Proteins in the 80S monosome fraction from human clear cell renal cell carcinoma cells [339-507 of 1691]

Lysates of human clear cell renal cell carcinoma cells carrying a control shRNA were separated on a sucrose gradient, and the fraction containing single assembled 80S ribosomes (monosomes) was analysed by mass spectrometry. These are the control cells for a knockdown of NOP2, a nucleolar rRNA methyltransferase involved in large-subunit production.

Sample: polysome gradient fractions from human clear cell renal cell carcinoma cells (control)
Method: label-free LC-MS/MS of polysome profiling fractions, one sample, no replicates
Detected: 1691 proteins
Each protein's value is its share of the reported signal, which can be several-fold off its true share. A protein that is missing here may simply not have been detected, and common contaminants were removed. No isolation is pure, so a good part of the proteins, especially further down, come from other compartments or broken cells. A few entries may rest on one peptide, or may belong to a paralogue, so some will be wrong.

| Rank | Gene | Name | Amount (ppm) | Known location |
| --- | --- | --- | --- | --- |
| 339 | CDK1 | Cyclin-dependent kinase 1 | 300 | nucleus and cytoplasm |
| 340 | DHX30 | ATP-dependent RNA helicase DHX30 | 290 | cytoplasm and mitochondrion |
| 341 | PKP1 | Plakophilin-1 | 290 | cell junction and desmosome |
| 342 | MRPL45 | Large ribosomal subunit protein mL45 | 290 | mitochondrion |
| 343 | SRP14 | Signal recognition particle 14 kDa protein | 290 | cytoplasm |
| 344 | MYO1D | Unconventional myosin-Id | 290 | cytoplasm and perikaryon |
| 345 | CAND1 | Cullin-associated NEDD8-dissociated protein 1 | 290 | cytoplasm and nucleus |
| 346 | DBT | Lipoamide acyltransferase component of branched-chain alpha-keto acid dehydrogenase complex, mitochondrial | 290 | mitochondrion |
| 347 | MRPS34 | Small ribosomal subunit protein mS34 | 290 | mitochondrion |
| 348 | MRPL39 | Large ribosomal subunit protein mL39 | 290 | mitochondrion |
| 349 | MRPL16 | Large ribosomal subunit protein uL16m | 290 | mitochondrion |
| 350 | STT3B | Dolichyl-diphosphooligosaccharide--protein glycosyltransferase subunit STT3B | 280 | endoplasmic reticulum |
| 351 | ANAPC7 | Anaphase-promoting complex subunit 7 | 280 | cytoplasm and cytoskeleton |
| 352 | MRPL58 | Large ribosomal subunit protein mL62 | 280 | mitochondrion |
| 353 | RRP12 | RRP12-like protein | 280 | nucleus and nucleolus |
| 354 | SUMO2 | Small ubiquitin-related modifier 2 | 280 | nucleus and pml body |
| 355 | FLOT1 | Flotillin-1 | 280 | cell membrane and endosome |
| 356 | MRPS35 | Small ribosomal subunit protein mS35 | 280 | mitochondrion |
| 357 | CCT3 | T-complex protein 1 subunit gamma | 270 | cytoplasm |
| 358 | MRPL17 | Large ribosomal subunit protein bL17m | 270 | mitochondrion |
| 359 | DAP3 | Small ribosomal subunit protein mS29 | 270 | mitochondrion |
| 360 | XRCC6 | X-ray repair cross-complementing protein 6 | 270 | nucleus and chromosome |
| 361 | DDOST | Dolichyl-diphosphooligosaccharide--protein glycosyltransferase 48 kDa subunit | 270 | endoplasmic reticulum |
| 362 | MRPS6 | Small ribosomal subunit protein bS6m | 270 | mitochondrion |
| 363 | ATR | Serine/threonine-protein kinase ATR | 260 | nucleus and chromosome |
| 364 | MRPS23 | Small ribosomal subunit protein mS23 | 260 | mitochondrion |
| 365 | PRPF19 | Pre-mRNA-processing factor 19 | 260 | nucleus and nucleoplasm |
| 366 | RPL26L1 | Ribosomal protein uL24-like | 260 |  |
| 367 | ATP5PD | ATP synthase peripheral stalk subunit d, mitochondrial | 260 | mitochondrion |
| 368 | PARP1 | Poly [ADP-ribose] polymerase 1 | 260 | chromosome and nucleus |
| 369 | SAP18 | Histone deacetylase complex subunit SAP18 | 260 | nucleus and cytoplasm |
| 370 | SMC4 | Structural maintenance of chromosomes protein 4 | 250 | nucleus and cytoplasm |
| 371 | MRPL30 | Large ribosomal subunit protein uL30m | 250 | mitochondrion |
| 372 | U2AF1 | Splicing factor U2AF 35 kDa subunit | 250 | nucleus |
| 373 | XRCC5 | X-ray repair cross-complementing protein 5 | 250 | nucleus and nucleolus |
| 374 | NOB1 | RNA-binding protein NOB1 | 250 | nucleus |
| 375 | SNRNP70 | U1 small nuclear ribonucleoprotein 70 kDa | 250 | nucleus and nucleoplasm |
| 376 | MRPL4 | Large ribosomal subunit protein uL4m | 250 | mitochondrion |
| 377 | PSMC4 | 26S proteasome regulatory subunit 6B | 250 | cytoplasm and nucleus |
| 378 | TMEM33 | Transmembrane protein 33 | 250 | endoplasmic reticulum and melanosome |
| 379 | GLUD1 | Glutamate dehydrogenase 1, mitochondrial | 250 | mitochondrion and endoplasmic reticulum |
| 380 | NDUFA8 | NADH dehydrogenase [ubiquinone] 1 alpha subcomplex subunit 8 | 240 | mitochondrion |
| 381 | PSMA1 | Proteasome subunit alpha type-1 | 240 | cytoplasm and nucleus |
| 382 | EIF3J | Eukaryotic translation initiation factor 3 subunit J | 240 | cytoplasm |
| 383 | SNRPD3 | Small nuclear ribonucleoprotein Sm D3 | 240 | cytoplasm and cytosol |
| 384 | MRPL21 | Large ribosomal subunit protein bL21m | 240 | mitochondrion |
| 385 | MRPL1 | Large ribosomal subunit protein uL1m | 240 | mitochondrion |
| 386 | SLC25A1 | Tricarboxylate transport protein, mitochondrial | 240 | mitochondrion |
| 387 | SDAD1 | Protein SDA1 homolog | 240 | nucleus and nucleolus |
| 388 | IGF2BP2 | Insulin-like growth factor 2 mRNA-binding protein 2 | 240 | nucleus and cytoplasm |
| 389 | SPTLC2 | Serine palmitoyltransferase 2 | 240 | endoplasmic reticulum |
| 390 | ATP5PO | ATP synthase peripheral stalk subunit OSCP, mitochondrial | 240 | mitochondrion |
| 391 | DSG2 | Desmoglein-2 | 240 | cell membrane and cell junction |
| 392 | LMNA | Prelamin-A/C | 240 | nucleus and nucleoplasm |
| 393 | RAD50 | DNA repair protein RAD50 | 230 | nucleus and chromosome |
| 394 | OPA1 | Dynamin-like GTPase OPA1, mitochondrial | 230 | mitochondrion |
| 395 | CANX | Calnexin | 230 | endoplasmic reticulum and mitochondrion |
| 396 | MRPL20 | Large ribosomal subunit protein bL20m | 230 | mitochondrion |
| 397 | DRG1 | Developmentally-regulated GTP-binding protein 1 | 230 | nucleus and cytoplasm |
| 398 | CSNK2B | Casein kinase II subunit beta | 230 | nucleus |
| 399 | LTV1 | Protein LTV1 homolog | 230 | cytoplasm |
| 400 | MATR3 | Matrin-3 | 230 | nucleus |
| 401 | MRM3 | rRNA methyltransferase 3, mitochondrial | 220 | mitochondrion |
| 402 | PSMD11 | 26S proteasome non-ATPase regulatory subunit 11 | 220 | nucleus and cytoplasm |
| 403 | MRPS16 | Small ribosomal subunit protein bS16m | 220 | mitochondrion |
| 404 | TTC12 | Tetratricopeptide repeat protein 12 | 220 | cytoplasm |
| 405 | SRSF2 | Serine/arginine-rich splicing factor 2 | 220 | nucleus and nucleoplasm |
| 406 | LGALS3BP | Galectin-3-binding protein | 220 | secreted and extracellular space |
| 407 | ABCF2 | ATP-binding cassette sub-family F member 2 | 220 |  |
| 408 | DYNC1I2 | Cytoplasmic dynein 1 intermediate chain 2 | 220 | cytoplasm and cytoskeleton |
| 409 | GFPT1 | Glutamine--fructose-6-phosphate aminotransferase [isomerizing] 1 | 210 |  |
| 410 | SRSF7 | Serine/arginine-rich splicing factor 7 | 210 | nucleus and cytoplasm |
| 411 | PNN | Pinin | 210 | nucleus and cell junction |
| 412 | SNRPB | Small nuclear ribonucleoprotein-associated proteins B and B' | 210 | cytoplasm and cytosol |
| 413 | MRPL2 | Large ribosomal subunit protein uL2m | 210 | mitochondrion |
| 414 | RTCB | RNA-splicing ligase RtcB homolog | 210 | nucleus and cytoplasm |
| 415 | DLAT | Dihydrolipoyllysine-residue acetyltransferase component of pyruvate dehydrogenase complex, mitochondrial | 210 | mitochondrion |
| 416 | EBNA1BP2 | Probable rRNA-processing protein EBP2 | 210 | nucleus and nucleolus |
| 417 | NUMA1 | Nuclear mitotic apparatus protein 1 | 210 | nucleus and nucleoplasm |
| 418 | UPF1 | Regulator of nonsense transcripts 1 | 210 | cytoplasm and p-body |
| 419 | HSPA4 | Heat shock 70 kDa protein 4 | 210 | cytoplasm |
| 420 | MYCBP2 | E3 ubiquitin-protein ligase MYCBP2 | 210 | nucleus and cell projection |
| 421 | ARCN1 | Coatomer subunit delta | 200 | cytoplasm and Golgi |
| 422 | RANBP2 | E3 SUMO-protein ligase RanBP2 | 200 | nucleus and nuclear pore complex |
| 423 | AZGP1 | Zinc-alpha-2-glycoprotein | 200 | secreted |
| 424 | HERC2 | E3 ubiquitin-protein ligase HERC2 | 200 | cytoplasm and cytoskeleton |
| 425 | HUWE1 | E3 ubiquitin-protein ligase HUWE1 | 200 | cytoplasm and nucleus |
| 426 | PSMA6 | Proteasome subunit alpha type-6 | 200 | cytoplasm and nucleus |
| 427 | YARS1 | Tyrosine--tRNA ligase, cytoplasmic | 200 | cytoplasm and nucleus |
| 428 | EEF1G | Elongation factor 1-gamma | 200 |  |
| 429 | EMC2 | ER membrane protein complex subunit 2 | 200 | endoplasmic reticulum |
| 430 | NDUFS3 | NADH dehydrogenase [ubiquinone] iron-sulfur protein 3, mitochondrial | 200 | mitochondrion |
| 431 | COPG2 | Coatomer subunit gamma-2 | 190 | cytoplasm and cytosol |
| 432 | FRYL | Protein furry homolog-like | 190 |  |
| 433 | HNRNPA2B1 | Heterogeneous nuclear ribonucleoproteins A2/B1 | 190 | nucleus and nucleoplasm |
| 434 | TIMELESS | Protein timeless homolog | 190 | nucleus and chromosome |
| 435 | PRKCSH | Glucosidase 2 subunit beta | 190 | endoplasmic reticulum |
| 436 | ATP5F1E | ATP synthase F(1) complex subunit epsilon, mitochondrial | 190 | mitochondrion |
| 437 | ACTN4 | Alpha-actinin-4 | 190 | nucleus and cytoplasm |
| 438 | CAMK2D | Calcium/calmodulin-dependent protein kinase type II subunit delta | 190 | cell membrane and sarcolemma |
| 439 | STAU1 | Double-stranded RNA-binding protein Staufen homolog 1 | 190 | cytoplasm and rough endoplasmic reticulum |
| 440 | PSMA3 | Proteasome subunit alpha type-3 | 190 | cytoplasm and nucleus |
| 441 | CTSD | Cathepsin D | 190 | lysosome and melanosome |
| 442 | SLC12A2 | Solute carrier family 12 member 2 | 180 | basolateral cell membrane |
| 443 | ATP1A1 | Sodium/potassium-transporting ATPase subunit alpha-1 | 180 | cell membrane and basolateral cell membrane |
| 444 | PLS1 | Plastin-1 | 180 | cytoplasm and cell projection |
| 445 | HNRNPH1 | Heterogeneous nuclear ribonucleoprotein H | 180 | nucleus and nucleoplasm |
| 446 | BYSL | Bystin | 180 | cytoplasm and nucleus |
| 447 | CD2BP2 | CD2 antigen cytoplasmic tail-binding protein 2 | 180 | cytoplasm and nucleus |
| 448 | SFN | 14-3-3 protein sigma | 180 | cytoplasm and nucleus |
| 449 | KDELR2 | ER lumen protein-retaining receptor 2 | 180 | endoplasmic reticulum and Golgi |
| 450 | PSMD12 | 26S proteasome non-ATPase regulatory subunit 12 | 180 |  |
| 451 | EZR | Ezrin | 180 | apical cell membrane and cell projection |
| 452 | EEF1B2 | Elongation factor 1-beta | 180 |  |
| 453 | MRPL14 | Large ribosomal subunit protein uL14m | 180 | mitochondrion |
| 454 | NF1 | Neurofibromin | 180 | nucleus and nucleolus |
| 455 | PSMA7 | Proteasome subunit alpha type-7 | 180 | cytoplasm and nucleus |
| 456 | ANAPC1 | Anaphase-promoting complex subunit 1 | 180 |  |
| 457 | GSN | Gelsolin | 170 | cytoplasm and cytoskeleton |
| 458 | USP9X | Ubiquitin carboxyl-terminal hydrolase 9X | 170 | cytoplasm and cytosol |
| 459 | MRPS30 | Large ribosomal subunit protein mL65 | 170 | mitochondrion |
| 460 | GADD45GIP1 | Large ribosomal subunit protein mL64 | 170 | mitochondrion and nucleus |
| 461 | TTC1 | Tetratricopeptide repeat protein 1 | 170 |  |
| 462 | GYS1 | Glycogen [starch] synthase, muscle | 170 |  |
| 463 | GSDMA | Gasdermin-A | 170 | cytoplasm and perinuclear region |
| 464 | ATP6V1A | V-type proton ATPase catalytic subunit A | 170 | cytoplasm and cytosol |
| 465 | TUBGCP3 | Gamma-tubulin complex component 3 | 170 | cytoplasm and cytoskeleton |
| 466 | SSB | Lupus La protein | 170 | nucleus |
| 467 | EIF5A | Eukaryotic translation initiation factor 5A-1 | 170 | cytoplasm and nucleus |
| 468 | DYNC1LI1 | Cytoplasmic dynein 1 light intermediate chain 1 | 170 | cytoplasm and chromosome |
| 469 | KHDRBS1 | KH domain-containing, RNA-binding, signal transduction-associated protein 1 | 170 | nucleus and cytoplasm |
| 470 | EIF4A3 | Eukaryotic initiation factor 4A-III | 170 | nucleus and cytoplasm |
| 471 | BRIX1 | Ribosome biogenesis protein BRX1 homolog | 170 | nucleus and nucleolus |
| 472 | DDX24 | ATP-dependent RNA helicase DDX24 | 170 | cytoplasm and nucleus |
| 473 | CUL3 | Cullin-3 | 170 | nucleus and Golgi |
| 474 | SNRPGP15 | Putative small nuclear ribonucleoprotein G-like protein 15 | 160 | nucleus |
| 475 | SLC25A24 | Mitochondrial adenyl nucleotide antiporter SLC25A24 | 160 | mitochondrion |
| 476 | HNRNPUL1 | Heterogeneous nuclear ribonucleoprotein U-like protein 1 | 160 | nucleus |
| 477 | BLMH | Bleomycin hydrolase | 160 | cytoplasm and cytoplasmic granule |
| 478 | PSMD13 | 26S proteasome non-ATPase regulatory subunit 13 | 160 |  |
| 479 | EIF5B | Eukaryotic translation initiation factor 5B | 160 | cytoplasm |
| 480 | FBXO21 | F-box only protein 21 | 160 |  |
| 481 | PSMC6 | 26S proteasome regulatory subunit 10B | 160 | cytoplasm and nucleus |
| 482 | MRPL48 | Large ribosomal subunit protein mL48 | 160 | mitochondrion |
| 483 | NDUFS2 | NADH dehydrogenase [ubiquinone] iron-sulfur protein 2, mitochondrial | 160 | mitochondrion |
| 484 | TRMT1 | tRNA (guanine(26)-N(2))-dimethyltransferase | 160 | mitochondrion and nucleus |
| 485 | NACA | Nascent polypeptide-associated complex subunit alpha, muscle-specific form | 160 | cytoplasm and nucleus |
| 486 | HNRNPUL2 | Heterogeneous nuclear ribonucleoprotein U-like protein 2 | 160 | nucleus |
| 487 | RBM8A | RNA-binding protein 8A | 160 | nucleus and cytoplasm |
| 488 | SSBP1 | Single-stranded DNA-binding protein, mitochondrial | 160 | mitochondrion |
| 489 | RBM25 | RNA-binding protein 25 | 160 | nucleus and cytoplasm |
| 490 | EML4 | Echinoderm microtubule-associated protein-like 4 | 150 | cytoplasm and cytoskeleton |
| 491 | KPNB1 | Importin subunit beta-1 | 150 | cytoplasm and nucleus |
| 492 | PSMD7 | 26S proteasome non-ATPase regulatory subunit 7 | 150 |  |
| 493 | MRPL40 | Large ribosomal subunit protein mL40 | 150 | mitochondrion |
| 494 | SNRNP40 | U5 small nuclear ribonucleoprotein 40 kDa protein | 150 | nucleus |
| 495 | NDUFS6 | NADH dehydrogenase [ubiquinone] iron-sulfur protein 6, mitochondrial | 150 | mitochondrion |
| 496 | G3BP2 | Ras GTPase-activating protein-binding protein 2 | 150 | cytoplasm and stress granule |
| 497 | ACTC1 | Actin, alpha cardiac muscle 1 | 150 | cytoplasm and cytoskeleton |
| 498 | MYBBP1A | Myb-binding protein 1A | 150 | cytoplasm and nucleus |
| 499 | PSMB1 | Proteasome subunit beta type-1 | 150 | cytoplasm and nucleus |
| 500 | CDC16 | Cell division cycle protein 16 homolog | 150 | cytoplasm and cytoskeleton |
| 501 | MTREX | Exosome RNA helicase MTR4 | 150 | nucleus and nucleoplasm |
| 502 | MRPL22 | Large ribosomal subunit protein uL22m | 150 | mitochondrion |
| 503 | CDC23 | Cell division cycle protein 23 homolog | 150 |  |
| 504 | FAM83H | Protein FAM83H | 150 | cytoplasm and cytoskeleton |
| 505 | THRAP3 | Thyroid hormone receptor-associated protein 3 | 150 | nucleus and nucleoplasm |
| 506 | PCBP1 | Poly(rC)-binding protein 1 | 140 | nucleus and cytoplasm |
| 507 | DDX3X | ATP-dependent RNA helicase DDX3X | 140 | cell membrane and nucleus |